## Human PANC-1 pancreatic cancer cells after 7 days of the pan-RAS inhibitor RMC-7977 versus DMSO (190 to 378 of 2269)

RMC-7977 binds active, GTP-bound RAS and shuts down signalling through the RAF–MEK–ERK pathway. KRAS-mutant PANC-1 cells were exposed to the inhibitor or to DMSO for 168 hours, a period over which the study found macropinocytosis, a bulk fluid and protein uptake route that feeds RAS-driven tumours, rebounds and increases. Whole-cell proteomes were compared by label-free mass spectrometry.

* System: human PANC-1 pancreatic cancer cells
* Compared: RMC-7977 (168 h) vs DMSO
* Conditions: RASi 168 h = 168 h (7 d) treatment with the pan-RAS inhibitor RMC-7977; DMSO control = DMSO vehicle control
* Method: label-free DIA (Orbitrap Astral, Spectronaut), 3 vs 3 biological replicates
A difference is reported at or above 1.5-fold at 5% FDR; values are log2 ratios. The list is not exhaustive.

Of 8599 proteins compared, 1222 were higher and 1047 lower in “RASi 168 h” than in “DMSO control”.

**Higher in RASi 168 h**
* F-box only protein 27 (FBXO27) [Q8NI29] — +1.9, 3/3 agree
* Retinaldehyde dehydrogenase 3 (ALDH1A3) [P47895] — +1.9, 3/3 agree
* Glutathione S-transferase Mu 3 (GSTM3) [P21266] — +1.9, 3/3 agree
* Creatine kinase U-type, mitochondrial (CKMT1A) [P12532] — +1.9, 3/3 agree
* GTP cyclohydrolase 1 feedback regulatory protein (GCHFR) [P30047] — +1.9, 3/3 agree
* Ribonuclease T2 (RNASET2) [O00584] — +1.9, 3/3 agree
* Broad substrate specificity ATP-binding cassette transporter ABCG2 (ABCG2) [Q9UNQ0] — +1.9, 3/3 agree
* Transcription elongation factor A protein-like 9 (TCEAL9) [Q9UHQ7] — +1.8, 3/3 agree
* Thrombospondin-1 (THBS1) [P07996] — +1.8, 3/3 agree
* EF-hand domain-containing protein D1 (EFHD1) [Q9BUP0] — +1.8, 3/3 agree
* Galectin-3-binding protein (LGALS3BP) [Q08380] — +1.8, 3/3 agree
* Major facilitator superfamily domain-containing protein 6 (MFSD6) [Q6ZSS7] — +1.8, 3/3 agree
* Sialin (SLC17A5) [Q9NRA2] — +1.8, 3/3 agree
* Secreted and transmembrane protein 1 (SECTM1) [Q8WVN6] — +1.8, 3/3 agree
* Branched-chain-amino-acid aminotransferase, mitochondrial (BCAT2) [O15382] — +1.8, 3/3 agree
* Guanine nucleotide-binding protein G(o) subunit alpha (GNAO1) [P09471] — +1.8, 3/3 agree
* Glutamate-rich protein 5 (ERICH5) [Q6P6B1] — +1.8, 3/3 agree
* Ergosterol biosynthetic protein 28 homolog (ERG28) [Q9UKR5] — +1.8, 3/3 agree
* LIM and senescent cell antigen-like-containing domain protein 2 (LIMS2) [Q7Z4I7] — +1.8, 3/3 agree
* Coronin-2A (CORO2A) [Q92828] — +1.8, 3/3 agree
* Transmembrane protein 14C (TMEM14C) [Q9P0S9] — +1.8, 3/3 agree
* Myristoylated alanine-rich C-kinase substrate (MARCKS) [P29966] — +1.8, 3/3 agree
* ENSEMBL — +1.8, 3/3 agree
* Phospholipid phosphatase 3 (PLPP3) [O14495] — +1.8, 3/3 agree
* Myoglobin (MB) [P02144] — +1.8, 3/3 agree
* Rho GTPase-activating protein 8 (ARHGAP8) [P85298] — +1.8, 3/3 agree
* Lambda-crystallin homolog (CRYL1) [Q9Y2S2] — +1.7, 3/3 agree
* Protein S100-A1 (S100A1) [P23297] — +1.7, 3/3 agree
* Acid sphingomyelinase-like phosphodiesterase 3b (SMPDL3B) [Q92485] — +1.7, 3/3 agree
* Cadherin-3 (CDH3) [P22223] — +1.7, 3/3 agree
* Protein FAM117A (FAM117A) [Q9C073] — +1.7, 3/3 agree
* Laminin subunit beta-1 (LAMB1) [P07942] — +1.7, 3/3 agree
* Gap junction beta-2 protein (GJB2) [P29033] — +1.7, 3/3 agree
* Glutathione S-transferase Mu 2 (GSTM2) [P28161] — +1.7, 3/3 agree
* Gamma-glutamylaminecyclotransferase (GGACT) [Q9BVM4] — +1.7, 3/3 agree
* Lysosome-associated membrane glycoprotein 1 (LAMP1) [P11279] — +1.7, 3/3 agree
* MHC class I polypeptide-related sequence A (MICA) [Q29983] — +1.7, 3/3 agree
* Integrin beta-8 (ITGB8) [P26012] — +1.7, 3/3 agree
* Cyclin-dependent kinase inhibitor 1B (CDKN1B) [P46527] — +1.7, 3/3 agree
* Microtubule-associated protein tau (MAPT) [P10636] — +1.7, 3/3 agree
* Transmembrane protein 192 (TMEM192) [Q8IY95] — +1.7, 3/3 agree
* Cingulin (CGN) [Q9P2M7] — +1.7, 3/3 agree
* Peptidyl-prolyl cis-trans isomerase FKBP1B (FKBP1B) [P68106] — +1.7, 3/3 agree
* Ephrin type-A receptor 5 (EPHA5) [P54756] — +1.7, 3/3 agree
* Hyaluronan and proteoglycan link protein 3 (HAPLN3) [Q96S86] — +1.7, 3/3 agree
* Sphingosine-1-phosphate phosphatase 1 (SGPP1) [Q9BX95] — +1.7, 3/3 agree
* Inactive tyrosine-protein kinase 7 (PTK7) [Q13308] — +1.7, 3/3 agree
* Transforming growth factor beta-2 proprotein (TGFB2) [P61812] — +1.7, 3/3 agree
* Tubulin beta-4A chain (TUBB4A) [P04350] — +1.7, 3/3 agree
* Acylphosphatase-2 (ACYP2) [P14621] — +1.7, 3/3 agree
* Carboxyl-terminal PDZ ligand of neuronal nitric oxide synthase protein (NOS1AP) [O75052] — +1.7, 3/3 agree
* FERM domain-containing protein 3 (FRMD3) [A2A2Y4] — +1.6, 3/3 agree
* GMP reductase 1 (GMPR) [P36959] — +1.6, 3/3 agree
* Collagen triple helix repeat-containing protein 1 (CTHRC1) [Q96CG8] — +1.6, 3/3 agree
* Perilipin-4 (PLIN4) [Q96Q06] — +1.6, 3/3 agree
* Laminin subunit alpha-5 (LAMA5) [O15230] — +1.6, 3/3 agree
* Apolipoprotein E (APOE) [P02649] — +1.6, 3/3 agree
* Tumor protein p53-inducible protein 11 (TP53I11) [O14683] — +1.6, 3/3 agree
* Glucose 1,6-bisphosphate synthase (PGM2L1) [Q6PCE3] — +1.6, 3/3 agree
* Protein HID1 (HID1) [Q8IV36] — +1.6, 3/3 agree
* Acyl-CoA-binding protein (DBI) [P07108] — +1.6, 3/3 agree
* Sterol 26-hydroxylase, mitochondrial (CYP27A1) [Q02318] — +1.6, 3/3 agree
* Regucalcin (RGN) [Q15493] — +1.6, 3/3 agree
* DCN1-like protein 2 (DCUN1D2) [Q6PH85] — +1.6, 3/3 agree
* Protein CREG1 (CREG1) [O75629] — +1.6, 3/3 agree
* Integral membrane protein 2B (ITM2B) [Q9Y287] — +1.6, 3/3 agree
* Adenylate cyclase type 9 (ADCY9) [O60503] — +1.6, 3/3 agree
* SID1 transmembrane family member 2 (SIDT2) [Q8NBJ9] — +1.6, 3/3 agree
* Nebulette (NEBL) [O76041] — +1.6, 3/3 agree
* Adenylosuccinate synthetase isozyme 1 (ADSS1) [Q8N142] — +1.6, 3/3 agree
* Serine beta-lactamase-like protein LACTB, mitochondrial (LACTB) [P83111] — +1.6, 3/3 agree
* Neuroserpin (SERPINI1) [Q99574] — +1.6, 3/3 agree
* G-protein coupled receptor family C group 5 member B (GPRC5B) [Q9NZH0] — +1.6, 3/3 agree
* Fatty-acid amide hydrolase 1 (FAAH) [O00519] — +1.6, 3/3 agree
* Pyridoxal kinase (PDXK) [O00764] — +1.6, 3/3 agree
* Filamin A-interacting protein 1-like (FILIP1L) [Q4L180] — +1.6, 3/3 agree
* Protein FAM43A (FAM43A) [Q8N2R8] — +1.6, 3/3 agree
* Mitochondrial 2-oxodicarboxylate carrier (SLC25A21) [Q9BQT8] — +1.6, 3/3 agree
* Tetraspanin-6 (TSPAN6) [O43657] — +1.6, 3/3 agree
* Cingulin-like protein 1 (CGNL1) [Q0VF96] — +1.6, 3/3 agree
* Bcl-2-like protein 11 (BCL2L11) [O43521] — +1.6, 3/3 agree
* 8-oxo-dGDP phosphatase NUDT18 (NUDT18) [Q6ZVK8] — +1.6, 3/3 agree
* Chondroitin sulfate proteoglycan 4 (CSPG4) [Q6UVK1] — +1.6, 3/3 agree
* S-adenosylhomocysteine hydrolase-like protein 1 (AHCYL1) [O43865] — +1.6, 3/3 agree
* Protein tweety homolog 3 (TTYH3) [Q9C0H2] — +1.5, 3/3 agree
* Tetraspanin-3 (TSPAN3) [O60637] — +1.5, 3/3 agree
* Caldesmon (CALD1) [Q05682] — +1.5, 3/3 agree
* 5'-3' exonuclease PLD3 (PLD3) [Q8IV08] — +1.5, 3/3 agree
* Frizzled-7 (FZD7) [O75084] — +1.5, 3/3 agree
* Popeye domain-containing protein 1 (POPDC1) [Q8NE79] — +1.5, 3/3 agree
* Proton myo-inositol cotransporter (SLC2A13) [Q96QE2] — +1.5, 3/3 agree
* Argininosuccinate synthase (ASS1) [P00966] — +1.5, 3/3 agree
* Zinc finger protein 652 (ZNF652) [Q9Y2D9] — +1.5, 3/3 agree
* DEP domain-containing mTOR-interacting protein (DEPTOR) [Q8TB45] — +1.5, 3/3 agree

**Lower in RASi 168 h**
* Cyclin-A2 (CCNA2) [P20248] — -1.6, 3/3 agree
* Interferon-related developmental regulator 1 (IFRD1) [O00458] — -1.6, 3/3 agree
* DNA topoisomerase 2-alpha (TOP2A) [P11388] — -1.6, 3/3 agree
* Structure-specific endonuclease subunit MUS81 (MUS81) [Q96NY9] — -1.6, 3/3 agree
* Zinc finger protein 408 (ZNF408) [Q9H9D4] — -1.6, 2/2 agree
* G1/S-specific cyclin-D1 (CCND1) [P24385] — -1.6, 3/3 agree
* Sprouty-related, EVH1 domain-containing protein 1 (SPRED1) [Q7Z699] — -1.5, 3/3 agree
* Protein downstream neighbor of Son (DONSON) [Q9NYP3] — -1.5, 2/2 agree
* Cytoskeleton-associated protein 2-like (CKAP2L) [Q8IYA6] — -1.5, 3/3 agree
* S-phase kinase-associated protein 2 (SKP2) [Q13309] — -1.5, 3/3 agree
* Protein salvador homolog 1 (SAV1) [Q9H4B6] — -1.5, 2/2 agree
* DNA polymerase alpha catalytic subunit (POLA1) [P09884] — -1.5, 3/3 agree
* Protein timeless homolog (TIMELESS) [Q9UNS1] — -1.5, 3/3 agree
* Paired mesoderm homeobox protein 2 (PRRX2) [Q99811] — -1.5, 3/3 agree
* Swi5-dependent recombination DNA repair protein 1 homolog (SFR1) [Q86XK3] — -1.5, 3/3 agree
* Interferon-related developmental regulator 2 (IFRD2) [Q12894] — -1.5, 2/2 agree
* FERM domain-containing protein 4A (FRMD4A) [Q9P2Q2] — -1.5, 3/3 agree
* A-kinase anchor protein 12 (AKAP12) [Q02952] — -1.5, 3/3 agree
* Chromosome-associated kinesin KIF4A (KIF4A) [O95239] — -1.5, 3/3 agree
* Ras GTPase-activating-like protein IQGAP3 (IQGAP3) [Q86VI3] — -1.5, 3/3 agree
* Protein ECT2 (ECT2) [Q9H8V3] — -1.5, 3/3 agree
* DNA replication factor Cdt1 (CDT1) [Q9H211] — -1.5, 3/3 agree
* Hyaluronan mediated motility receptor (HMMR) [O75330] — -1.5, 3/3 agree
* Kinesin-like protein KIF2C (KIF2C) [Q99661] — -1.5, 3/3 agree
* Centromere protein H (CENPH) [Q9H3R5] — -1.5, 3/3 agree
* Run domain Beclin-1-interacting and cysteine-rich domain-containing protein (RUBCN) [Q92622] — -1.5, 3/3 agree
* Ubiquitin-conjugating enzyme E2 T (UBE2T) [Q9NPD8] — -1.5, 3/3 agree
* Secreted frizzled-related protein 1 (SFRP1) [Q8N474] — -1.5, 2/2 agree
* Proliferation marker protein Ki-67 (MKI67) [P46013] — -1.5, 3/3 agree
* FH1/FH2 domain-containing protein 1 (FHOD1) [Q9Y613] — -1.5, 3/3 agree
* Separin (ESPL1) [Q14674] — -1.5, 3/3 agree
* Low-density lipoprotein receptor-related protein 8 (LRP8) [Q14114] — -1.5, 3/3 agree
* RecQ-like DNA helicase BLM (BLM) [P54132] — -1.5, 3/3 agree
* Aurora kinase B (AURKB) [Q96GD4] — -1.5, 3/3 agree
* Protein FAM83D (FAM83D) [Q9H4H8] — -1.5, 3/3 agree
* Protein aurora borealis (BORA) [Q6PGQ7] — -1.4, 2/2 agree
* Histamine H1 receptor (HRH1) [P35367] — -1.4, 3/3 agree
* Kinesin-like protein KIF20B (KIF20B) [Q96Q89] — -1.4, 3/3 agree
* Growth arrest-specific protein 6 (GAS6) [Q14393] — -1.4, 3/3 agree
* Transcription termination factor 1 (TTF1) [Q15361] — -1.4, 3/3 agree
* Fidgetin-like protein 1 (FIGNL1) [Q6PIW4] — -1.4, 3/3 agree
* E3 ubiquitin-protein ligase RNF6 (RNF6) [Q9Y252] — -1.4, 3/3 agree
* Chromodomain-helicase-DNA-binding protein 5 (CHD5) [Q8TDI0] — -1.4, 3/3 agree
* Flap endonuclease GEN homolog 1 (GEN1) [Q17RS7] — -1.4, 3/3 agree
* Pleckstrin homology-like domain family A member 2 (PHLDA2) [Q53GA4] — -1.4, 3/3 agree
* DNA repair and recombination protein RAD54B (RAD54B) [Q9Y620] — -1.4, 3/3 agree
* Lymphoid-specific helicase (HELLS) [Q9NRZ9] — -1.4, 3/3 agree
* Ubiquitin carboxyl-terminal hydrolase 37 (USP37) [Q86T82] — -1.4, 3/3 agree
* Metalloproteinase inhibitor 1 (TIMP1) [P01033] — -1.4, 3/3 agree
* DNA cross-link repair 1A protein (DCLRE1A) [Q6PJP8] — -1.4, 2/2 agree
* High mobility group protein HMG-I/HMG-Y (HMGA1) [P17096] — -1.4, 3/3 agree
* Spindle and kinetochore-associated protein 3 (SKA3) [Q8IX90] — -1.4, 3/3 agree
* DNA primase small subunit (PRIM1) [P49642] — -1.4, 3/3 agree
* Hepatocyte nuclear factor 3-beta (FOXA2) [Q9Y261] — -1.4, 3/3 agree
* DNA primase large subunit (PRIM2) [P49643] — -1.4, 3/3 agree
* Transcription factor AP-4 (TFAP4) [Q01664] — -1.4, 3/3 agree
* G2/mitotic-specific cyclin-B1 (CCNB1) [P14635] — -1.4, 3/3 agree
* SKA complex subunit 1 (SKA1) [Q96BD8] — -1.4, 3/3 agree
* ATPase family AAA domain-containing protein 5 (ATAD5) [Q96QE3] — -1.4, 3/3 agree
* Proline-rich protein 11 (PRR11) [Q96HE9] — -1.4, 3/3 agree
* DNA-directed RNA polymerase III subunit RPC4 (POLR3D) [P05423] — -1.4, 3/3 agree
* Zinc finger protein OZF (ZNF146) [Q15072] — -1.4, 3/3 agree
* Holliday junction recognition protein (HJURP) [Q8NCD3] — -1.4, 3/3 agree
* Securin (PTTG1) [O95997] — -1.4, 3/3 agree
* Claspin (CLSPN) [Q9HAW4] — -1.4, 3/3 agree
* Rho GTPase-activating protein 19 (ARHGAP19) [Q14CB8] — -1.4, 3/3 agree
* DNA annealing helicase and endonuclease ZRANB3 (ZRANB3) [Q5FWF4] — -1.4, 3/3 agree
* Arylsulfatase K (ARSK) [Q6UWY0] — -1.4, 3/3 agree
* FIGNL1-interacting regulator of recombination and mitosis (FIRRM) [Q9NSG2] — -1.4, 3/3 agree
* Zinc finger protein neuro-d4 (DPF1) [Q92782] — -1.4, 3/3 agree
* Discoidin, CUB and LCCL domain-containing protein 1 (DCBLD1) [Q8N8Z6] — -1.4, 3/3 agree
* Zinc finger protein 462 (ZNF462) [Q96JM2] — -1.4, 3/3 agree
* Protein phosphatase 1 regulatory subunit 35 (PPP1R35) [Q8TAP8] — -1.4, 3/3 agree
* Metallothionein-2 (MT2A) [P02795] — -1.4, 3/3 agree
* SMC5-SMC6 complex localization factor protein 2 (SLF2) [Q8IX21] — -1.4, 3/3 agree
* Targeting protein for Xklp2 (TPX2) [Q9ULW0] — -1.3, 3/3 agree
* Sororin (CDCA5) [Q96FF9] — -1.3, 3/3 agree
* Mitogen-activated protein kinase 6 (MAPK6) [Q16659] — -1.3, 2/2 agree
* Serine/threonine-protein kinase haspin (HASPIN) [Q8TF76] — -1.3, 3/3 agree
* SH3 domain-binding protein 1 (SH3BP1) [Q9Y3L3] — -1.3, 3/3 agree
* Anthrax toxin receptor 2 (ANTXR2) [P58335] — -1.3, 3/3 agree
* DNA-binding protein inhibitor ID-1 (ID1) [P41134] — -1.3, 3/3 agree
* Centrosomal protein 20 (CEP20) [Q96NB1] — -1.3, 3/3 agree
* Translation initiation factor eIF2 assembly protein (CDC123) [O75794] — -1.3, 3/3 agree
* Hexokinase-2 (HK2) [P52789] — -1.3, 3/3 agree
* UDP-GlcNAc:betaGal beta-1,3-N-acetylglucosaminyltransferase 7 (B3GNT7) [Q8NFL0] — -1.3, 3/3 agree
* SPATS2-like protein (SPATS2L) [Q9NUQ6] — -1.3, 3/3 agree
* WD repeat and HMG-box DNA-binding protein 1 (WDHD1) [O75717] — -1.3, 3/3 agree
* NGFI-A-binding protein 2 (NAB2) [Q15742] — -1.3, 3/3 agree
* DNA polymerase epsilon subunit 2 (POLE2) [P56282] — -1.3, 3/3 agree
* 5'-nucleotidase (NT5E) [P21589] — -1.3, 3/3 agree
* Condensin-2 complex subunit D3 (NCAPD3) [P42695] — -1.3, 3/3 agree
* Exonuclease 1 (EXO1) [Q9UQ84] — -1.3, 3/3 agree
* Origin recognition complex subunit 6 (ORC6) [Q9Y5N6] — -1.3, 3/3 agree
* M-phase inducer phosphatase 3 (CDC25C) [P30307] — -1.3, 3/3 agree